## ACTL8 (Actin-like protein 8), Homo sapiens

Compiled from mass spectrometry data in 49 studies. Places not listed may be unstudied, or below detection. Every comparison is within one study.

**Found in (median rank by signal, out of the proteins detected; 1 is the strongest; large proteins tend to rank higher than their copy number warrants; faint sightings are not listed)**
  2-cell embryo	rank 70 of 6100 (1 study)
  OCI cells	rank 240 of 2900 (1 study)
  RPMI-8226 cells	rank 360 of 6200 (2 studies, 260 to 450)
  PLB-985 cells	rank 450 of 5900 (1 study)
  imBMEP-A cells	rank 360 of 3500 (1 study)
  blastocyst	rank 470 of 5800 (1 study)
  OE33 cells	rank 430 of 4600 (2 studies, 370 to 490)
  C1R cells	rank 410 of 2200 (1 study)
  germinal vesicle oocytes	rank 690 of 6000 (1 study)
  Caco-2 cells	rank 920 of 6800 (3 studies, 700 to 920)
  HT-1080 cells	rank 880 of 5000 (5 studies, 440 to 2900)
  Caco-2 cells (Homo sapiens with Severe acute respiratory syndrome coronavirus 2)	rank 1100 of 6100 (2 studies, 870 to 1300)
  HL-60 cells	rank 1100 of 5500 (2 studies, 970 to 1100)
  HMy2.C1R cells	rank 1300 of 7700 (1 study)
  Kasumi-1 cells	rank 1100 of 4500 (1 study)
  oocytes	rank 830 of 1900 (1 study)
  SK-N-BE(2) cells	rank 1600 of 6000 (1 study)
  Calu-3 cells	rank 2000 of 7400 (1 study)
  Calu-3 cells (Homo sapiens with Severe acute respiratory syndrome coronavirus 2)	rank 2000 of 7400 (1 study)
  HepaRG cells	rank 1200 of 2400 (1 study)
  Ramos cells	rank 2400 of 6800 (1 study)
  HAP1 cells	rank 2400 of 6100 (4 studies, 450 to 5400)
  KYSE-270 cells	rank 3100 of 8300 (1 study)
  U1 cells (Homo sapiens with Human immunodeficiency virus 1)	rank 2900 of 6400 (1 study)
  U937 cells	rank 2700 of 5100 (2 studies, 1400 to 4000)
  BE(2)-C cells	rank 2200 of 3500 (1 study)
  BLM cells	rank 3500 of 7700 (1 study)
  gastric cancer cell lines	rank 4100 of 7500 (1 study)
  HepG2 cells	rank 4400 of 8200 (1 study)
  K562 cells	rank 4000 of 5900 (3 studies, 2600 to 4600)
  osteosarcoma cells	rank 4400 of 7100 (1 study)

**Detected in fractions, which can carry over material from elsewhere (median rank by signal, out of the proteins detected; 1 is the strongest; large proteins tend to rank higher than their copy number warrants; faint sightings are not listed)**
  RPMI 8226 cells, cell surface	rank 310 of 2900 (2 studies, 270 to 350)

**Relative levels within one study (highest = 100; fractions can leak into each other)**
  HCC1569 cells 100, LCC2 cells 13, BT-549 cells 12, HCC70 cells 12, down to SK-BR-3 cells 9
  HCC2157 cells 100, HCC1937 cells 16, MDA-MB-468 cells 14, MDA-MB-453 cells 14, down to HCC1599 cells 10
  PLB-985 cells 100, HL-60 cells 42, UT-7 cells 1, U-937 cells 1, down to ME-1 cells 1
  KYSE-270 cells 100
  BLM cells 100, K562 cells 47

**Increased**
  2-cell embryo vs germinal vesicle oocyte, in human oocytes and preimplantation embryos from clinically discarded material: 22x (n=2)
  day 1 vs day 0 of doxycycline-induced NGN3 differentiation, in human NGN3-inducible iPSC-derived neurons (NGN3m line) differentiated in culture: 2.8x (n=3)
  day 5 vs day 0 of doxycycline-induced NGN3 differentiation, in human NGN3-inducible iPSC-derived neurons (NGN3m line) differentiated in culture: 11x (n=3)
  in vivo matured MII vs germinal vesicle stage, in human oocytes: 3.8x (n=12)
  MPP8 knockout vs non-targeting control, in human SK-N-BE2 neuroblastoma cells expressing Cas9: 1.7x (n=3)

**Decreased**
  CR-1-31-B (10 nM, 36 h) vs DMSO, in human A375 melanoma cells: 1.7x (n=4)
  BRAF-inhibitor-resistant A375R vs parental A375, both DMSO-treated, in BRAF-inhibitor-resistant human A375R melanoma cells selected with PLX4032 vs human A375 melanoma cells: quantified only in A375 DMSO (n=4)
  USP18 knockout vs wild type, both treated with IFN, in human HAP1 cells: quantified only in WT + IFN (n=3)
  NAA30 knockout vs wild type, in human HAP1 cells: quantified only in wild type (n=4)
  NAA35 knockout vs wild type, in human HAP1 cells: quantified only in wild type (n=4)
  NAA38 knockout vs wild type, in human HAP1 cells: quantified only in wild type (n=4)
  5 µM tebufenpyrad vs DMSO control, 24 h, in differentiated human HepaRG liver cells: 1.6x (n=3)
  10 µM tebufenpyrad vs DMSO control, 24 h, in differentiated human HepaRG liver cells: 1.9x (n=3)
  day 7 vs day 0 of differentiation, in human imBMEP-A immortalized bone marrow erythroid progenitor cells: 26x (n=8)
  day 5 vs day 3 of doxycycline-induced NGN3 differentiation, in human NGN3-inducible iPSC-derived neurons (NGN3m line) differentiated in culture: 1.7x (n=3)
  acidic pH 6.4 vs pH 7.4, both in hypoxia, in human SW1222 colorectal cancer cells: 1.8x (n=3)
  SW620 vs SW480 cells, in human SW620 colorectal adenocarcinoma cells vs human SW480 colorectal adenocarcinoma cells: 1.3x (n=3)
  prostratin vs untreated, in human U1 promonocytic cells latently infected with HIV-1: 1.3x (n=3)

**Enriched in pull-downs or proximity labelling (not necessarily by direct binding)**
  EZH2 ProtA-TurboID vs IgG control, after DMSO, in human NCI-H69 small cell lung cancer cells: 2.9x (n=3)

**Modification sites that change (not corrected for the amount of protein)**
  K190 acetylation (Q9H568): MS-275 (3 µM, 24 h) vs untreated, in human HAP1 cells: 1.5x lower (n=3)
  K190 acetylation (Q9H568): catalytically inactive HDAC2 transgene vs wild type, in human HAP1 cells: 3x lower (n=3)